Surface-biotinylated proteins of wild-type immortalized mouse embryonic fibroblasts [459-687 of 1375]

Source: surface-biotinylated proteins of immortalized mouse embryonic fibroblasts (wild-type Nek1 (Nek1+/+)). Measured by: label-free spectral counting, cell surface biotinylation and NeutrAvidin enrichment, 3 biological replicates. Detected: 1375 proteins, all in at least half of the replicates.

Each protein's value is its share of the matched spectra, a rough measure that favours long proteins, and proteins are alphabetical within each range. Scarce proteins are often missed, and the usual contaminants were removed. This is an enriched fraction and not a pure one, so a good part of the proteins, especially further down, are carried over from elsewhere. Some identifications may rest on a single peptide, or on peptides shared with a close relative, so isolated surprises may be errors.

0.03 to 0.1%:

| gene | protein name | annotated in |
| --- | --- | --- |
| Acaa2 | 3-ketoacyl-CoA thiolase, mitochondrial | mitochondrion |
| Acat2 | Acetyl-CoA acetyltransferase, cytosolic | cytoplasm and cytosol |
| Ankfy1 | Rabankyrin-5 | cytoplasm and endosome membrane |
| Ap1b1 | AP-1 complex subunit beta-1 | cytoplasmic vesicle and clathrin-coated vesicle membrane |
| Atp6v1a | V-type proton ATPase catalytic subunit A | cytoplasm and cytosol |
| Bop1 | Ribosome biogenesis protein BOP1 | nucleus and nucleolus |
| Calr | Calreticulin | endoplasmic reticulum and cytoplasm |
| Calu | Calumenin | endoplasmic reticulum and Golgi |
| Cand2 | Cullin-associated NEDD8-dissociated protein 2 | nucleus |
| Cnn3 | Calponin-3 |  |
| Col12a1 | Collagen alpha-1(XII) chain | secreted and extracellular space |
| Col4a1 | Collagen alpha-1(IV) chain | secreted and extracellular space |
| Csnk2a1 | Casein kinase II subunit alpha | nucleus |
| Ctps1 | CTP synthase 1 | cytoplasm and cytosol |
| Cyp51a1 | Lanosterol 14-alpha demethylase | endoplasmic reticulum and microsome membrane |
| Dctn1 | Dynactin subunit 1 | cytoplasm and cytoskeleton |
| Ddx17 | Probable ATP-dependent RNA helicase DDX17 | nucleus and nucleolus |
| Ddx42 | ATP-dependent RNA helicase DDX42 | cytoplasm and nucleus |
| Dhx9 | ATP-dependent RNA helicase A | nucleus and nucleoplasm |
| Dkc1 | H/ACA ribonucleoprotein complex subunit DKC1 | nucleus and nucleolus |
| Drg2 | Developmentally-regulated GTP-binding protein 2 | nucleus and cytoplasm |
| Eif3c | Eukaryotic translation initiation factor 3 subunit C | cytoplasm |
| Eif6 | Eukaryotic translation initiation factor 6 | cytoplasm and nucleus |
| Eppk1 | Epiplakin | cytoplasm and cytoskeleton |
| Fbln2 | Fibulin-2 | secreted and extracellular space |
| Gdi1 | Rab GDP dissociation inhibitor alpha | cytoplasm and Golgi |
| Gfpt1 | Glutamine--fructose-6-phosphate aminotransferase [isomerizing] 1 |  |
| Gtf2i | General transcription factor II-I | cytoplasm and nucleus |
| Ilk | Scaffold protein ILK | cell junction and focal adhesion |
| Inf2 | Inverted formin-2 | cytoplasm and perinuclear region |
| Kif11 | Kinesin-like protein KIF11 | cytoplasm and cytoskeleton |
| Mat2a | S-adenosylmethionine synthase isoform type-2 |  |
| Mogs | Mannosyl-oligosaccharide glucosidase | endoplasmic reticulum |
| Msh6 | DNA mismatch repair protein Msh6 | nucleus and chromosome |
| Nup93 | Nuclear pore complex protein Nup93 | nucleus and nuclear pore complex |
| Papola | Poly(A) polymerase alpha | nucleus |
| Pfkl | ATP-dependent 6-phosphofructokinase, liver type | cytoplasm |
| Prkcsh | Glucosidase 2 subunit beta | endoplasmic reticulum |
| Psmc6 | 26S proteasome regulatory subunit 10B | cytoplasm and nucleus |
| Rai14 | Ankycorbin | cytoplasm and cytoskeleton |
| Ranbp2 | E3 SUMO-protein ligase RanBP2 | nucleus and nuclear pore complex |
| Rbbp7 | Histone-binding protein RBBP7 | nucleus |
| Rps26 | Small ribosomal subunit protein eS26 | cytoplasm and cytosol |
| Rrm2 | Ribonucleoside-diphosphate reductase subunit M2 | cytoplasm and nucleus |
| Sec23a | Protein transport protein Sec23A | cytoplasmic vesicle and copii-coated vesicle membrane |
| Strap | Serine-threonine kinase receptor-associated protein | cytoplasm and nucleus |
| Tjp2 | Tight junction protein 2 | cell junction and adherens junction |
| Tsr1 | Pre-rRNA-processing protein TSR1 homolog | nucleus and nucleolus |
| Ttll12 | Tubulin--tyrosine ligase-like protein 12 | cytoplasm and midbody |
| U2af2 | Splicing factor U2AF 65 kDa subunit | nucleus |
| Ubap2 | Ubiquitin-associated protein 2 | nucleus and chromosome |
| Vapa | Vesicle-associated membrane protein-associated protein A | endoplasmic reticulum and cell membrane |
| Washc2 | WASH complex subunit 2 | early endosome membrane and cell membrane |
| Wdr36 | WD repeat domain 36 |  |
| Yme1l1 | ATP-dependent zinc metalloprotease YME1L1 | mitochondrion |

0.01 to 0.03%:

| symbol | protein | annotated in |
| --- | --- | --- |
| Aacs | Acetoacetyl-CoA synthetase | cytoplasm and cytosol |
| Abi1 | Abl interactor 1 | cytoplasm and nucleus |
| Acacb | Acetyl-CoA carboxylase 2 | mitochondrion |
| Acsl3 | Fatty acid CoA ligase Acsl3 | mitochondrion and peroxisome |
| Ahcyl2 | Putative adenosylhomocysteinase 3 | cytoplasm and microsome |
| Alg2 | Alpha-1,3/1,6-mannosyltransferase ALG2 | endoplasmic reticulum |
| Alg5 | Dolichyl-phosphate beta-glucosyltransferase | endoplasmic reticulum |
| Anxa3 | Annexin A3 |  |
| Ap1m1 | AP-1 complex subunit mu-1 | Golgi and cytoplasmic vesicle |
| Ap2a1 | AP-2 complex subunit alpha-1 | cell membrane and membrane |
| Ap2a2 | AP-2 complex subunit alpha-2 | cell membrane and membrane |
| Ap3m1 | AP-3 complex subunit mu-1 | Golgi and cytoplasmic vesicle membrane |
| Arhgdia | Rho GDP-dissociation inhibitor 1 | cytoplasm |
| Arpc4 | Actin-related protein 2/3 complex subunit 4 | cytoplasm and cytoskeleton |
| Arpc5 | Actin-related protein 2/3 complex subunit 5 | cytoplasm and cytoskeleton |
| Asah1 | Acid ceramidase | lysosome and secreted |
| Bin1 | Myc box-dependent-interacting protein 1 | nucleus and cytoplasm |
| Bub3 | Mitotic checkpoint protein BUB3 | nucleus and chromosome |
| Cast | Calpastatin |  |
| Cd2ap | CD2-associated protein | cytoplasm and cytoskeleton |
| Cdc42 | Cell division control protein 42 homolog | cell membrane and midbody |
| Cdc42ep1 | Cdc42 effector protein 1 | endomembrane system and cytoplasm |
| Cndp2 | Cytosolic non-specific dipeptidase | cytoplasm |
| Cnn2 | Calponin-2 |  |
| Cnot1 | CCR4-NOT transcription complex subunit 1 | cytoplasm and p-body |
| Col2a1 | Collagen alpha-1(II) chain | secreted and extracellular space |
| Col5a2 | Collagen alpha-2(V) chain | secreted and extracellular space |
| Cops2 | COP9 signalosome complex subunit 2 | cytoplasm and nucleus |
| Cpne2 | Copine-2 | cytoplasm and nucleus |
| Cs | Citrate synthase, mitochondrial | mitochondrion |
| Cse1l | Exportin-2 | cytoplasm and nucleus |
| Csrp1 | Cysteine and glycine-rich protein 1 | nucleus |
| Ctnnb1 | Catenin beta-1 | cytoplasm and nucleus |
| Ctnnd1 | Catenin delta-1 | cell junction and adherens junction |
| Cycs | Cytochrome c, somatic | mitochondrion |
| Dars1 | Aspartate--tRNA ligase, cytoplasmic | cytoplasm |
| Dctn4 | Dynactin subunit 4 | cytoplasm and cytoskeleton |
| Ddx46 | Probable ATP-dependent RNA helicase DDX46 | nucleus and cajal body |
| Dis3 | Exosome complex exonuclease RRP44 | cytoplasm and nucleus |
| Dlat | Dihydrolipoyllysine-residue acetyltransferase component of pyruvate dehydrogenase complex, mitochondrial | mitochondrion |
| Dnaja2 | DnaJ homolog subfamily A member 2 | membrane |
| Dnajb4 | DnaJ homolog subfamily B member 4 | cytoplasm and cell membrane |
| Dnm3 | Dynamin-3 | cytoplasm and cytoskeleton |
| Eea1 | Early endosome antigen 1 | cytoplasm and early endosome membrane |
| Ehd2 | EH domain-containing protein 2 | cell membrane and membrane |
| Ehd4 | EH domain-containing protein 4 | early endosome membrane and recycling endosome membrane |
| Eif2a | Eukaryotic translation initiation factor 2A |  |
| Eif4a3 | Eukaryotic initiation factor 4A-III | nucleus and cytoplasm |
| Erp29 | Endoplasmic reticulum resident protein 29 | endoplasmic reticulum and melanosome |
| Etf1 | Eukaryotic peptide chain release factor subunit 1 | cytoplasm |
| Etfa | Electron transfer flavoprotein subunit alpha, mitochondrial | mitochondrion |
| Farp1 | FERM, ARHGEF and pleckstrin domain-containing protein 1 | cell membrane and synapse |
| Fhod1 | FH1/FH2 domain-containing protein 1 | cytoplasm and cytosol |
| Filip1l | Filamin A-interacting protein 1-like | cytoplasm and membrane |
| Fxr1 | RNA-binding protein FXR1 | cytoplasm and cytoplasmic ribonucleoprotein granule |
| Gapvd1 | GTPase-activating protein and VPS9 domain-containing protein 1 | membrane and endosome |
| Gcat | 2-amino-3-ketobutyrate coenzyme A ligase, mitochondrial | mitochondrion and nucleus |
| Gdi2 | Rab GDP dissociation inhibitor beta | cytoplasm and membrane |
| Gnai2 | Guanine nucleotide-binding protein G(i) subunit alpha-2 | cytoplasm and cytoskeleton |
| Gnl3 | Guanine nucleotide-binding protein-like 3 | nucleus and nucleolus |
| Got2 | Aspartate aminotransferase, mitochondrial | mitochondrion and cell membrane |
| Gpc4 | Glypican-4 | cell membrane and secreted |
| Grb10 | Growth factor receptor-bound protein 10 | cytoplasm |
| H2ac21 | Histone H2A type 2-B | nucleus and chromosome |
| Hars1 | Histidine--tRNA ligase, cytoplasmic | cytoplasm |
| Hint1 | Adenosine 5'-monophosphoramidase HINT1 | cytoplasm and nucleus |
| Hist2h2aa1 | Histone H2A type 2-A | nucleus and chromosome |
| Hnrnpa2b1 | Heterogeneous nuclear ribonucleoproteins A2/B1 | nucleus and nucleoplasm |
| Hp1bp3 | Heterochromatin protein 1-binding protein 3 | nucleus and chromosome |
| Idh2 | Isocitrate dehydrogenase [NADP], mitochondrial | mitochondrion |
| Igf2bp1 | Insulin-like growth factor 2 mRNA-binding protein 1 | nucleus and cytoplasm |
| Igf2bp2 | Insulin-like growth factor 2 mRNA-binding protein 2 | nucleus and cytoplasm |
| Ipo9 | Importin-9 | cytoplasm and nucleus |
| Itga3 | Integrin alpha-3 | cell membrane and cell projection |
| Lamb1 | Laminin subunit beta-1 | secreted and extracellular space |
| Lbr | Delta(14)-sterol reductase LBR | nucleus and cytoplasm |
| Ldlr | Low-density lipoprotein receptor | cell membrane and membrane |
| Lig1 | DNA ligase 1 | nucleus |
| Lpp | Lipoma-preferred partner homolog | nucleus and cytoplasm |
| Lrpprc | Leucine-rich PPR motif-containing protein, mitochondrial | mitochondrion and nucleus |
| Ly75 | Lymphocyte antigen 75 | membrane |
| Man2a1 | Alpha-mannosidase 2 | Golgi |
| Maoa | Amine oxidase [flavin-containing] A | mitochondrion |
| Mcm6 | DNA replication licensing factor MCM6 | nucleus and chromosome |
| Me1 | NADP-dependent malic enzyme | cytoplasm |
| Mta2 | Metastasis-associated protein MTA2 | nucleus |
| Mtdh | Protein LYRIC | endoplasmic reticulum and nucleus |
| Mtrex | Exosome RNA helicase MTR4 | nucleus and nucleoplasm |
| Myo1e | Unconventional myosin-Ie | cytoplasm and cell junction |
| Myo9b | Unconventional myosin-IXb | cytoplasm and cell cortex |
| Ndufs3 | NADH dehydrogenase [ubiquinone] iron-sulfur protein 3, mitochondrial | mitochondrion |
| Nisch | Nischarin | cell membrane and cytoplasm |
| Nolc1 | Nucleolar and coiled-body phosphoprotein 1 | nucleus and nucleolus |
| Nomo1 | BOS complex subunit NOMO1 | endoplasmic reticulum |
| Nop2 | 28S rRNA (cytosine-C(5))-methyltransferase | nucleus and nucleolus |
| Nop56 | Nucleolar protein 56 | nucleus and nucleolus |
| Npepps | Puromycin-sensitive aminopeptidase | cytoplasm and cytosol |
| Nploc4 | Nuclear protein localization protein 4 homolog | cytoplasm and cytosol |
| Nsf | Vesicle-fusing ATPase | cytoplasm |
| Nup133 | Nuclear pore complex protein Nup133 | nucleus and nuclear pore complex |
| Nup205 | Nup205 protein |  |
| Nup35 | Nucleoporin NUP35 | nucleus and nuclear pore complex |
| Pakap | PALM2-AKAP2 fusion protein | apical cell membrane |
| Palld | Palladin | cytoplasm and cytoskeleton |
| Parp1 | Poly [ADP-ribose] polymerase 1 | chromosome and nucleus |
| Pdlim5 | PDZ and LIM domain protein 5 | postsynaptic density and presynapse |
| Pgam1 | Phosphoglycerate mutase 1 |  |
| Pgk1 | Phosphoglycerate kinase 1 | cytoplasm and cytosol |
| Phldb1 | Pleckstrin homology-like domain family B member 1 |  |
| Plxna1 | Plexin-A1 | cell membrane |
| Ppic | Peptidyl-prolyl cis-trans isomerase C | cytoplasm |
| Ppm1g | Protein phosphatase 1G | nucleus and membrane |
| Ppp2r1b | Serine/threonine-protein phosphatase 2A 65 kDa regulatory subunit A beta isoform |  |
| Prep | Prolyl endopeptidase | cytoplasm |
| Prrc2b | Protein PRRC2B |  |
| Psma2 | Proteasome subunit alpha type-2 | cytoplasm and nucleus |
| Psma5 | Proteasome subunit alpha type-5 | cytoplasm and nucleus |
| Psmb2 | Proteasome subunit beta type-2 | cytoplasm and nucleus |
| Psmd5 | 26S proteasome non-ATPase regulatory subunit 5 |  |
| Ptpn23 | Tyrosine-protein phosphatase non-receptor type 23 | nucleus and cytoplasm |
| Pycr3 | Pyrroline-5-carboxylate reductase 3 | cytoplasm |
| Rab5c | Ras-related protein Rab-5C | cell membrane and early endosome membrane |
| Rac1 | Ras-related C3 botulinum toxin substrate 1 | cell membrane and melanosome |
| Racgap1 | Rac GTPase-activating protein 1 | nucleus and cytoplasm |
| Rae1 | mRNA export factor | cytoplasm and nucleus |
| Rasl2-9 | GTP-binding nuclear protein Ran, testis-specific isoform | nucleus |
| Rfc1 | Replication factor C subunit 1 | nucleus |
| Rpa1 | Replication protein A 70 kDa DNA-binding subunit | nucleus and pml body |
| Rpl10 | Large ribosomal subunit protein uL16 | cytoplasm |
| Rpl23a | Large ribosomal subunit protein uL23 | cytoplasm and nucleus |
| Rpl27 | Large ribosomal subunit protein eL27 | cytoplasm and cytosol |
| Rpl27a | Large ribosomal subunit protein uL15 | cytoplasm |
| Rplp1 | Large ribosomal subunit protein P1 |  |
| Rps15 | Small ribosomal subunit protein uS19 | cytoplasm |
| Rps18 | Small ribosomal subunit protein uS13 | cytoplasm |
| Rps24 | Small ribosomal subunit protein eS24 | cytoplasm and nucleus |
| Rps28 | Small ribosomal subunit protein eS28 | cytoplasm and cytosol |
| Sacm1l | Phosphatidylinositol-3-phosphatase SAC1 | endoplasmic reticulum and Golgi |
| Sec24d | Sec24 related gene family, member D (S. cerevisiae) |  |
| Septin7 | Septin-7 | cytoplasm and chromosome |
| Sf1 | Splicing factor 1 | nucleus |
| Sfxn3 | Sideroflexin-3 | mitochondrion |
| Sgpl1 | Sphingosine-1-phosphate lyase 1 | endoplasmic reticulum |
| Skp1 | S-phase kinase-associated protein 1 |  |
| Smarcc2 | SWI/SNF complex subunit SMARCC2 | nucleus |
| Smc1a | Structural maintenance of chromosomes protein 1A | nucleus and chromosome |
| Snrnp200 | U5 small nuclear ribonucleoprotein 200 kDa helicase | nucleus |
| Snrpd3 | Small nuclear ribonucleoprotein Sm D3 | cytoplasm and cytosol |
| Snx2 | Sorting nexin-2 | early endosome membrane and cell projection |
| Snx9 | Sorting nexin-9 | cytoplasmic vesicle membrane and cell membrane |
| Srp54 | Signal recognition particle subunit SRP54 | nucleus and cytoplasm |
| Srp72 | Srp72 protein |  |
| Ssr4 | Translocon-associated protein subunit delta | endoplasmic reticulum |
| Ssrp1 | FACT complex subunit SSRP1 | nucleus and chromosome |
| St13 | Hsc70-interacting protein | cytoplasm |
| Suclg2 | Succinate--CoA ligase [GDP-forming] subunit beta, mitochondrial | mitochondrion |
| Thop1 | Thimet oligopeptidase | cytoplasm |
| Tnpo1 | Transportin-1 | cytoplasm and nucleus |
| Tomm70 | Mitochondrial import receptor subunit TOM70 | mitochondrion |
| Top1 | DNA topoisomerase 1 | nucleus and nucleolus |
| Tpm1 | Tropomyosin alpha-1 chain | cytoplasm and cytoskeleton |
| Tpm3 | Putative uncharacterized protein |  |
| Tpt1 | Translationally-controlled tumor protein | cytoplasm |
| Trip12 | E3 ubiquitin-protein ligase TRIP12 | nucleus and nucleoplasm |
| Ufd1 | Ubiquitin recognition factor in ER-associated degradation protein 1 | nucleus and cytoplasm |
| Usp39 | Ubiquitin carboxyl-terminal hydrolase 39 | nucleus |
| Usp5 | Ubiquitin carboxyl-terminal hydrolase 5 | cytoplasm and stress granule |
| Usp7 | Ubiquitin carboxyl-terminal hydrolase 7 | nucleus and cytoplasm |
| Vapb | Vesicle-associated membrane protein-associated protein B | endoplasmic reticulum |
| Vps26a | Vacuolar protein sorting-associated protein 26A | cytoplasm and endosome membrane |
| Vps26c | Vacuolar protein sorting-associated protein 26C | endosome |
| Wbp4 | WW domain-binding protein 4 | nucleus |
| Xpo1 | Exportin-1 | cytoplasm and nucleus |
| Ywhaq | 14-3-3 protein theta | cytoplasm |